## TG 18:1_18:1_23:1

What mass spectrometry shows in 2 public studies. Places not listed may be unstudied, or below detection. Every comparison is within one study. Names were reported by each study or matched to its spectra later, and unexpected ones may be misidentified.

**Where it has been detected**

liver (Mus musculus)  1 study
adipose tissue (Mus musculus)  1 study

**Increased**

hepatocyte-specific Fitm2 knockout vs floxed control — liver of chow-fed mice — 2.5x (n=5)